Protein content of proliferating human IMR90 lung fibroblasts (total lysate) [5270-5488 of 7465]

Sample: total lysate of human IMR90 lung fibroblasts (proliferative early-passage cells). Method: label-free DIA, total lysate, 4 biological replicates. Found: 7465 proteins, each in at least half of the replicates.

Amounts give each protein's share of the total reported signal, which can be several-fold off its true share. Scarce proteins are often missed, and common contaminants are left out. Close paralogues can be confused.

| rank | gene name | protein id | protein name | amount (ppm) | found in |
| --- | --- | --- | --- | --- | --- |
| 5270 | RBM26 | Q5T8P6 | RNA-binding protein 26 | 28 | 4/4 |
| 5271 | ARMCX2 | Q7L311 | Armadillo repeat-containing X-linked protein 2 | 28 | 4/4 |
| 5272 | INO80C | Q6PI98 | INO80 complex subunit C | 28 | 4/4 |
| 5273 | MALT1 | Q9UDY8 | Mucosa-associated lymphoid tissue lymphoma translocation protein 1 | 28 | 4/4 |
| 5274 | PRORP | O15091 | Mitochondrial ribonuclease P catalytic subunit | 28 | 4/4 |
| 5275 | OSCP1 | Q8WVF1 | Protein OSCP1 | 28 | 4/4 |
| 5276 | LRWD1 | Q9UFC0 | Leucine-rich repeat and WD repeat-containing protein 1 | 28 | 4/4 |
| 5277 | MTMR4 | Q9NYA4 | Phosphatidylinositol-3,5-bisphosphate 3-phosphatase MTMR4 | 28 | 4/4 |
| 5278 | REPS1 | Q96D71 | RalBP1-associated Eps domain-containing protein 1 | 28 | 4/4 |
| 5279 | BIN3 | Q9NQY0 | Bridging integrator 3 | 28 | 4/4 |
| 5280 | CAMK1 | Q14012 | Calcium/calmodulin-dependent protein kinase type 1 | 28 | 4/4 |
| 5281 | SIRPA | P78324 | Tyrosine-protein phosphatase non-receptor type substrate 1 | 28 | 4/4 |
| 5282 | ARHGAP18 | Q8N392 | Rho GTPase-activating protein 18 | 28 | 4/4 |
| 5283 | PIGG | Q5H8A4 | GPI ethanolamine phosphate transferase 2, catalytic subunit | 28 | 4/4 |
| 5284 | NCK2 | O43639 | Cytoplasmic protein NCK2 | 28 | 4/4 |
| 5285 | PPP1R37 | O75864 | Protein phosphatase 1 regulatory subunit 37 | 28 | 4/4 |
| 5286 | TMEM63B | Q5T3F8 | Mechanosensitive cation channel TMEM63B | 28 | 4/4 |
| 5287 | KIAA1143 | Q96AT1 | Uncharacterized protein KIAA1143 | 28 | 4/4 |
| 5288 | TRAPPC6B | Q86SZ2 | Trafficking protein particle complex subunit 6B | 28 | 4/4 |
| 5289 | DLG5 | Q8TDM6 | Disks large homolog 5 | 28 | 4/4 |
| 5290 | PATZ1 | Q9HBE1 | POZ-, AT hook-, and zinc finger-containing protein 1 | 28 | 4/4 |
| 5291 | XRCC1 | P18887 | DNA repair protein XRCC1 | 28 | 4/4 |
| 5292 | RNF141 | Q8WVD5 | RING finger protein 141 | 28 | 4/4 |
| 5293 | ATL1 | Q8WXF7 | Atlastin-1 | 28 | 4/4 |
| 5294 | IPO13 | O94829 | Importin-13 | 28 | 4/4 |
| 5295 | PLEKHA2 | Q9HB19 | Pleckstrin homology domain-containing family A member 2 | 28 | 4/4 |
| 5296 | ABHD17B | Q5VST6 | Alpha/beta hydrolase domain-containing protein 17B | 28 | 4/4 |
| 5297 | PARP9 | Q8IXQ6 | Protein mono-ADP-ribosyltransferase PARP9 | 28 | 4/4 |
| 5298 | MCM3AP | O60318 | Germinal-center associated nuclear protein | 28 | 4/4 |
| 5299 | PHACTR4 | Q8IZ21 | Phosphatase and actin regulator 4 | 28 | 4/4 |
| 5300 | ELF2 | Q15723 | ETS-related transcription factor Elf-2 | 28 | 4/4 |
| 5301 | STAT5B | P51692 | Signal transducer and activator of transcription 5B | 28 | 4/4 |
| 5302 | MED25 | Q71SY5 | Mediator of RNA polymerase II transcription subunit 25 | 28 | 4/4 |
| 5303 | GPAT4 | Q86UL3 | Glycerol-3-phosphate acyltransferase 4 | 28 | 4/4 |
| 5304 | ANAPC1 | Q9H1A4 | Anaphase-promoting complex subunit 1 | 28 | 4/4 |
| 5305 | ABI2 | Q9NYB9 | Abl interactor 2 | 28 | 4/4 |
| 5306 | NUBPL | Q8TB37 | Iron-sulfur cluster transfer protein NUBPL | 28 | 4/4 |
| 5307 | TMEM168 | Q9H0V1 | Transmembrane protein 168 | 28 | 4/4 |
| 5308 | DESI1 | Q6ICB0 | Desumoylating isopeptidase 1 | 28 | 4/4 |
| 5309 | IRS1 | P35568 | Insulin receptor substrate 1 | 28 | 4/4 |
| 5310 | BLOC1S3 | Q6QNY0 | Biogenesis of lysosome-related organelles complex 1 subunit 3 | 28 | 4/4 |
| 5311 | IFT57 | Q9NWB7 | Intraflagellar transport protein 57 homolog | 28 | 4/4 |
| 5312 | ZNF330 | Q9Y3S2 | Zinc finger protein 330 | 28 | 4/4 |
| 5313 | FCHO2 | Q0JRZ9 | F-BAR domain only protein 2 | 28 | 4/4 |
| 5314 | TAP1 | Q03518 | Antigen peptide transporter 1 | 28 | 4/4 |
| 5315 | RB1CC1 | Q8TDY2 | RB1-inducible coiled-coil protein 1 | 27 | 4/4 |
| 5316 | PFKFB4 | Q16877 | 6-phosphofructo-2-kinase/fructose-2,6-bisphosphatase 4 | 27 | 4/4 |
| 5317 | FASTKD3 | Q14CZ7 | FAST kinase domain-containing protein 3, mitochondrial | 27 | 4/4 |
| 5318 | NTN4 | Q9HB63 | Netrin-4 | 27 | 2/4 |
| 5319 | MINK1 | Q8N4C8 | Misshapen-like kinase 1 | 27 | 4/4 |
| 5320 | PPM1B | O75688 | Protein phosphatase 1B | 27 | 4/4 |
| 5321 | OARD1 | Q9Y530 | ADP-ribose glycohydrolase OARD1 | 27 | 4/4 |
| 5322 | BAG5 | Q9UL15 | BAG family molecular chaperone regulator 5 | 27 | 4/4 |
| 5323 | CLIP3 | Q96DZ5 | CAP-Gly domain-containing linker protein 3 | 27 | 2/4 |
| 5324 | DPY19L3 | Q6ZPD9 | Protein C-mannosyl-transferase DPY19L3 | 27 | 4/4 |
| 5325 | CYP27A1 | Q02318 | Sterol 26-hydroxylase, mitochondrial | 27 | 4/4 |
| 5326 | SNX4 | O95219 | Sorting nexin-4 | 27 | 4/4 |
| 5327 | BCAT2 | O15382 | Branched-chain-amino-acid aminotransferase, mitochondrial | 27 | 4/4 |
| 5328 | LONP2 | Q86WA8 | Lon protease homolog 2, peroxisomal | 27 | 4/4 |
| 5329 | CLK3 | P49761 | Dual specificity protein kinase CLK3 | 27 | 4/4 |
| 5330 | RASA2 | Q15283 | Ras GTPase-activating protein 2 | 27 | 4/4 |
| 5331 | DHRS13 | Q6UX07 | Dehydrogenase/reductase SDR family member 13 | 27 | 4/4 |
| 5332 | PLEKHA6 | Q9Y2H5 | Pleckstrin homology domain-containing family A member 6 | 27 | 4/4 |
| 5333 | KCTD10 | Q9H3F6 | BTB/POZ domain-containing adapter for CUL3-mediated RhoA degradation protein 3 | 27 | 4/4 |
| 5334 | NOL8 | Q76FK4 | Nucleolar protein 8 | 27 | 4/4 |
| 5335 | UEVLD | Q8IX04 | Ubiquitin-conjugating enzyme E2 variant 3 | 27 | 4/4 |
| 5336 | KHDC4 | Q7Z7F0 | KH homology domain-containing protein 4 | 27 | 4/4 |
| 5337 | PRKAG2 | Q9UGJ0 | 5'-AMP-activated protein kinase subunit gamma-2 | 27 | 4/4 |
| 5338 | PLCD1 | P51178 | 1-phosphatidylinositol 4,5-bisphosphate phosphodiesterase delta-1 | 27 | 4/4 |
| 5339 | FLYWCH2 | Q96CP2 | FLYWCH family member 2 | 27 | 4/4 |
| 5340 | MCAT | Q8IVS2 | Malonyl-CoA-acyl carrier protein transacylase, mitochondrial | 27 | 4/4 |
| 5341 | ENY2 | Q9NPA8 | Transcription and mRNA export factor ENY2 | 27 | 4/4 |
| 5342 | SLC7A6OS | Q96CW6 | Probable RNA polymerase II nuclear localization protein SLC7A6OS | 27 | 4/4 |
| 5343 | MIA3 | Q5JRA6 | Transport and Golgi organization protein 1 homolog | 27 | 4/4 |
| 5344 | ANGPTL2 | Q9UKU9 | Angiopoietin-related protein 2 | 27 | 4/4 |
| 5345 | PEX19 | P40855 | Peroxisomal biogenesis factor 19 | 27 | 4/4 |
| 5346 | DVL2 | O14641 | Segment polarity protein dishevelled homolog DVL-2 | 27 | 4/4 |
| 5347 | SYNPO | Q8N3V7 | Synaptopodin | 27 | 4/4 |
| 5348 | COL8A1 | P27658 | Collagen alpha-1(VIII) chain | 27 | 4/4 |
| 5349 | LOXL4 | Q96JB6 | Lysyl oxidase homolog 4 | 27 | 3/4 |
| 5350 | ERMP1 | Q7Z2K6 | Endoplasmic reticulum metallopeptidase 1 | 27 | 4/4 |
| 5351 | PTGR2 | Q8N8N7 | Prostaglandin reductase 2 | 27 | 4/4 |
| 5352 | SNX16 | P57768 | Sorting nexin-16 | 27 | 4/4 |
| 5353 | CLEC16A | A0A8V8TR67 | C-type lectin domain containing 16A | 27 | 4/4 |
| 5354 | TATDN1 | Q6P1N9 | Deoxyribonuclease TATDN1 | 27 | 4/4 |
| 5355 | MMAA | Q8IVH4 | Methylmalonic aciduria type A protein, mitochondrial | 27 | 4/4 |
| 5356 | MARK2 | Q7KZI7 | Serine/threonine-protein kinase MARK2 | 27 | 4/4 |
| 5357 | NTM | Q9P121 | Neurotrimin | 27 | 4/4 |
| 5358 | RELN | P78509 | Reelin | 27 | 4/4 |
| 5359 | CENPF | P49454 | Centromere protein F | 27 | 4/4 |
| 5360 | TRIM38 | O00635 | E3 ubiquitin-protein ligase TRIM38 | 27 | 4/4 |
| 5361 | THBS2 | P35442 | Thrombospondin-2 | 27 | 4/4 |
| 5362 | UNC13B | O14795 | Protein unc-13 homolog B | 27 | 4/4 |
| 5363 | BCAS3 | Q9H6U6 | BCAS3 microtubule associated cell migration factor | 27 | 4/4 |
| 5364 | MITD1 | Q8WV92 | MIT domain-containing protein 1 | 27 | 4/4 |
| 5365 | HECTD4 | A0A804HJX8 | HECT domain E3 ubiquitin protein ligase 4 | 27 | 4/4 |
| 5366 | GPKOW | Q92917 | G-patch domain and KOW motifs-containing protein | 27 | 4/4 |
| 5367 | WBP1L | Q9NX94 | WW domain binding protein 1-like | 27 | 4/4 |
| 5368 | SBNO1 | A3KN83 | Protein strawberry notch homolog 1 | 27 | 4/4 |
| 5369 | AKAP8 | O43823 | A-kinase anchor protein 8 | 27 | 4/4 |
| 5370 | EML1 | A0A3B3IU69 | EMAP like 1 | 27 | 4/4 |
| 5371 | KIN | O60870 | DNA/RNA-binding protein KIN17 | 27 | 4/4 |
| 5372 | SH2D5 | Q6ZV89 | SH2 domain-containing protein 5 | 27 | 4/4 |
| 5373 | HIRA | P54198 | Protein HIRA | 27 | 4/4 |
| 5374 | IFIT5 | Q13325 | Interferon-induced protein with tetratricopeptide repeats 5 | 27 | 4/4 |
| 5375 | DGLUCY | Q7Z3D6 | D-glutamate cyclase, mitochondrial | 27 | 4/4 |
| 5376 | MIEF1 | Q9NQG6 | Mitochondrial dynamics protein MIEF1 | 27 | 4/4 |
| 5377 | RGS3 | P49796 | Regulator of G-protein signaling 3 | 27 | 4/4 |
| 5378 | REEP2 | Q9BRK0 | Receptor expression-enhancing protein 2 | 27 | 4/4 |
| 5379 | RBFOX2 | O43251 | RNA binding protein fox-1 homolog 2 | 27 | 4/4 |
| 5380 | FSAF1 | Q8NDD1 | 40S small subunit processome assembly factor 1 | 27 | 4/4 |
| 5381 | PTPRK | Q15262 | Receptor-type tyrosine-protein phosphatase kappa | 27 | 4/4 |
| 5382 | RPS19BP1 | Q86WX3 | Active regulator of SIRT1 | 26 | 4/4 |
| 5383 | MAD2L2 | Q9UI95 | Mitotic spindle assembly checkpoint protein MAD2B | 26 | 4/4 |
| 5384 | CYBA | P13498 | Cytochrome b-245 light chain | 26 | 3/4 |
| 5385 | XRCC3 | O43542 | DNA repair protein XRCC3 | 26 | 3/4 |
| 5386 | CASP4 | P49662 | Caspase-4 | 26 | 4/4 |
| 5387 | NUB1 | Q9Y5A7 | NEDD8 ultimate buster 1 | 26 | 4/4 |
| 5388 | OSBPL11 | Q9BXB4 | Oxysterol-binding protein-related protein 11 | 26 | 4/4 |
| 5389 | MCC | P23508 | Colorectal mutant cancer protein | 26 | 4/4 |
| 5390 | RNASET2 | O00584 | Ribonuclease T2 | 26 | 3/4 |
| 5391 | RNF181 | Q9P0P0 | E3 ubiquitin-protein ligase RNF181 | 26 | 4/4 |
| 5392 | VPS37A | Q8NEZ2 | Vacuolar protein sorting-associated protein 37A | 26 | 4/4 |
| 5393 | USP48 | Q86UV5 | Ubiquitin carboxyl-terminal hydrolase 48 | 26 | 4/4 |
| 5394 | MRPL55 | Q7Z7F7 | Large ribosomal subunit protein mL55 | 26 | 4/4 |
| 5395 | LAMA4 | Q16363 | Laminin subunit alpha-4 | 26 | 4/4 |
| 5396 | MORF4L1 | Q9UBU8 | Mortality factor 4-like protein 1 | 26 | 4/4 |
| 5397 | FCHSD1 | Q86WN1 | F-BAR and double SH3 domains protein 1 | 26 | 4/4 |
| 5398 | KIF22 | Q14807 | Kinesin-like protein KIF22 | 26 | 4/4 |
| 5399 | SDR39U1 | Q9NRG7 | Epimerase family protein SDR39U1 | 26 | 4/4 |
| 5400 | LTBP1 | Q14766 | Latent-transforming growth factor beta-binding protein 1 | 26 | 4/4 |
| 5401 | CRNKL1 | Q9BZJ0 | Crooked neck-like protein 1 | 26 | 4/4 |
| 5402 | Mgu | P10746 | Uroporphyrinogen-III synthase | 26 | 4/4 |
| 5403 | TGFBRAP1 | Q8WUH2 | Transforming growth factor-beta receptor-associated protein 1 | 26 | 4/4 |
| 5404 | MEX3D | Q86XN8 | RNA-binding protein MEX3D | 26 | 4/4 |
| 5405 | MED12 | Q93074 | Mediator of RNA polymerase II transcription subunit 12 | 26 | 4/4 |
| 5406 | UBE2J1 | Q9Y385 | Ubiquitin-conjugating enzyme E2 J1 | 26 | 4/4 |
| 5407 | IFT122 | Q9HBG6 | Intraflagellar transport protein 122 homolog | 26 | 4/4 |
| 5408 | TRAPPC8 | Q9Y2L5 | Trafficking protein particle complex subunit 8 | 26 | 4/4 |
| 5409 | DHRSX | Q8N5I4 | Polyprenol dehydrogenase | 26 | 4/4 |
| 5410 | SNX24 | Q9Y343 | Sorting nexin-24 | 26 | 4/4 |
| 5411 | CCDC137 | Q6PK04 | Coiled-coil domain-containing protein 137 | 26 | 4/4 |
| 5412 | EEPD1 | Q7L9B9 | Endonuclease/exonuclease/phosphatase family domain-containing protein 1 | 26 | 4/4 |
| 5413 | ENSA | O43768 | Alpha-endosulfine | 26 | 3/4 |
| 5414 | RTN4IP1 | Q8WWV3 | NAD(P)H oxidoreductase RTN4IP1, mitochondrial | 26 | 4/4 |
| 5415 | MKNK1 | Q9BUB5 | MAP kinase-interacting serine/threonine-protein kinase 1 | 26 | 4/4 |
| 5416 | DPH1 | Q9BZG8 | 2-(3-amino-3-carboxypropyl)histidine synthase subunit 1 | 26 | 4/4 |
| 5417 | ARHGEF12 | Q9NZN5 | Rho guanine nucleotide exchange factor 12 | 26 | 4/4 |
| 5418 | USP19 | O94966 | Ubiquitin carboxyl-terminal hydrolase 19 | 26 | 4/4 |
| 5419 | SRPK2 | P78362 | SRSF protein kinase 2 | 26 | 4/4 |
| 5420 | CISD1 | Q9NZ45 | CDGSH iron-sulfur domain-containing protein 1 | 26 | 4/4 |
| 5421 | KATNIP | O60303 | Katanin-interacting protein | 26 | 4/4 |
| 5422 | TCOF1 | Q13428 | Treacle protein | 26 | 4/4 |
| 5423 | PUM2 | Q8TB72 | Pumilio homolog 2 | 26 | 4/4 |
| 5424 | PI4KA | P42356 | Phosphatidylinositol 4-kinase alpha | 26 | 4/4 |
| 5425 | POMK | Q9H5K3 | Protein O-mannose kinase | 26 | 4/4 |
| 5426 | TMEM115 | Q12893 | Transmembrane protein 115 | 26 | 4/4 |
| 5427 | MFAP1 | P55081 | Microfibrillar-associated protein 1 | 26 | 4/4 |
| 5428 | FGD4 | Q96M96 | FYVE, RhoGEF and PH domain-containing protein 4 | 26 | 4/4 |
| 5429 | ELMOD2 | Q8IZ81 | ELMO domain-containing protein 2 | 26 | 4/4 |
| 5430 | FAM8A1 | Q9UBU6 | Protein FAM8A1 | 26 | 4/4 |
| 5431 | IFIT3 | O14879 | Interferon-induced protein with tetratricopeptide repeats 3 | 26 | 4/4 |
| 5432 | TSC2 | P49815 | Tuberin | 26 | 4/4 |
| 5433 | ALG8 | Q9BVK2 | Dolichyl pyrophosphate Glc1Man9GlcNAc2 alpha-1,3-glucosyltransferase | 26 | 4/4 |
| 5434 | MTIF2 | P46199 | Translation initiation factor IF-2, mitochondrial | 26 | 4/4 |
| 5435 | FAM234A | Q9H0X4 | Protein FAM234A | 26 | 4/4 |
| 5436 | SCLY | Q96I15 | Selenocysteine lyase | 26 | 4/4 |
| 5437 | TMEM175 | Q9BSA9 | Endosomal/lysosomal proton channel TMEM175 | 26 | 3/4 |
| 5438 | DDX10 | Q13206 | Probable ATP-dependent RNA helicase DDX10 | 26 | 4/4 |
| 5439 | SH3D19 | Q5HYK7 | SH3 domain-containing protein 19 | 26 | 4/4 |
| 5440 | TDP1 | Q9NUW8 | Tyrosyl-DNA phosphodiesterase 1 | 26 | 4/4 |
| 5441 | CHD1 | O14646 | Chromodomain-helicase-DNA-binding protein 1 | 26 | 4/4 |
| 5442 | TMEM161A | Q9NX61 | Transmembrane protein 161A | 26 | 4/4 |
| 5443 | DTX3L | Q8TDB6 | E3 ubiquitin-protein ligase DTX3L | 26 | 4/4 |
| 5444 | STX1B | P61266 | Syntaxin-1B | 26 | 4/4 |
| 5445 | BEND3 | Q5T5X7 | BEN domain-containing protein 3 | 26 | 4/4 |
| 5446 | INIP | Q9NRY2 | SOSS complex subunit C | 26 | 4/4 |
| 5447 | CYP2S1 | Q96SQ9 | Cytochrome P450 2S1 | 26 | 4/4 |
| 5448 | TRMT11 | Q7Z4G4 | tRNA (guanine(10)-N(2))-methyltransferase TRMT11 | 26 | 4/4 |
| 5449 | JPT2 | Q9H910 | Jupiter microtubule associated homolog 2 | 26 | 4/4 |
| 5450 | DIS3L2 | Q8IYB7 | DIS3-like exonuclease 2 | 26 | 4/4 |
| 5451 | FEM1B | Q9UK73 | Protein fem-1 homolog B | 26 | 4/4 |
| 5452 | BRI3BP | Q8WY22 | BRI3-binding protein | 26 | 4/4 |
| 5453 | PLAT | P00750 | Tissue-type plasminogen activator | 26 | 4/4 |
| 5454 | POLR3E | Q9NVU0 | DNA-directed RNA polymerase III subunit RPC5 | 25 | 4/4 |
| 5455 | PGS1 | Q32NB8 | CDP-diacylglycerol--glycerol-3-phosphate 3-phosphatidyltransferase, mitochondrial | 25 | 4/4 |
| 5456 | GPHN | Q9NQX3 | Gephyrin | 25 | 4/4 |
| 5457 | QTRT2 | Q9H974 | Queuine tRNA-ribosyltransferase accessory subunit 2 | 25 | 4/4 |
| 5458 | TRIM41 | Q8WV44 | E3 ubiquitin-protein ligase TRIM41 | 25 | 4/4 |
| 5459 | TMEM160 | Q9NX00 | Transmembrane protein 160 | 25 | 4/4 |
| 5460 | SSH1 | Q8WYL5 | Protein phosphatase Slingshot homolog 1 | 25 | 4/4 |
| 5461 | LTBP2 | Q14767 | Latent-transforming growth factor beta-binding protein 2 | 25 | 4/4 |
| 5462 | SRCAP | Q6ZRS2 | Helicase SRCAP | 25 | 4/4 |
| 5463 | TBC1D4 | O60343 | TBC1 domain family member 4 | 25 | 4/4 |
| 5464 | TBCK | Q8TEA7 | TBC domain-containing protein kinase-like protein | 25 | 4/4 |
| 5465 | YLPM1 | P49750 | YLP motif-containing protein 1 | 25 | 4/4 |
| 5466 | SELENOM | Q8WWX9 | Selenoprotein M | 25 | 4/4 |
| 5467 | LDAF1 | Q96B96 | Lipid droplet assembly factor 1 | 25 | 4/4 |
| 5468 | CEP76 | Q8TAP6 | Centrosomal protein of 76 kDa | 25 | 4/4 |
| 5469 | PEX1 | O43933 | Peroxisomal ATPase PEX1 | 25 | 4/4 |
| 5470 | RALBP1 | Q15311 | RalA-binding protein 1 | 25 | 4/4 |
| 5471 | DNAJC15 | Q9Y5T4 | DnaJ homolog subfamily C member 15 | 25 | 4/4 |
| 5472 | TRAF3IP1 | Q8TDR0 | TRAF3-interacting protein 1 | 25 | 4/4 |
| 5473 | BCKDHA | P12694 | 2-oxoisovalerate dehydrogenase subunit alpha, mitochondrial | 25 | 4/4 |
| 5474 | RBSN | Q9H1K0 | Rabenosyn-5 | 25 | 4/4 |
| 5475 | ITPR3 | Q14573 | Inositol 1,4,5-trisphosphate-gated calcium channel ITPR3 | 25 | 4/4 |
| 5476 | CEP290 | A0A6Q8PGB1 | Centrosomal protein 290 | 25 | 4/4 |
| 5477 | OXNAD1 | Q96HP4 | Oxidoreductase NAD-binding domain-containing protein 1 | 25 | 4/4 |
| 5478 | NSUN4 | Q96CB9 | 5-cytosine rRNA methyltransferase NSUN4 | 25 | 4/4 |
| 5479 | ZNF638 | Q14966 | Zinc finger protein 638 | 25 | 4/4 |
| 5480 | NDST1 | P52848 | Bifunctional heparan sulfate N-deacetylase/N-sulfotransferase 1 | 25 | 4/4 |
| 5481 | GTF3C1 | Q12789 | General transcription factor 3C polypeptide 1 | 25 | 4/4 |
| 5482 | TIMM10 | P62072 | Mitochondrial import inner membrane translocase subunit Tim10 | 25 | 4/4 |
| 5483 | NLRP1 | Q9C000 | NACHT, LRR and PYD domains-containing protein 1 | 25 | 4/4 |
| 5484 | CBLL1 | Q75N03 | E3 ubiquitin-protein ligase Hakai | 25 | 4/4 |
| 5485 | RETREG2 | Q8NC44 | Reticulophagy regulator 2 | 25 | 4/4 |
| 5486 | ATP10D | Q9P241 | Phospholipid-transporting ATPase VD | 25 | 4/4 |
| 5487 | B3GNT9 | Q6UX72 | UDP-GlcNAc:betaGal beta-1,3-N-acetylglucosaminyltransferase 9 | 25 | 4/4 |
| 5488 | ITPRIPL2 | Q3MIP1 | Inositol 1,4,5-trisphosphate receptor-interacting protein-like 2 | 25 | 4/4 |